## Chlorocebus sabaeus Trafficking protein particle complex 12 (TRAPPC12)

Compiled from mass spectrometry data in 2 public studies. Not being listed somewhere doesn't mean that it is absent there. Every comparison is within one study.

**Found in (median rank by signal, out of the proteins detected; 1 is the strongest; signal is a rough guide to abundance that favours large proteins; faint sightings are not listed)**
• COS-7 cells — #2100 of 7900 (1 study)
• Vero E6 cells (Chlorocebus sabaeus with Severe acute respiratory syndrome coronavirus 2) — #3800 of 6100 (1 study)
• Vero E6 cells — #3900 of 6100 (1 study)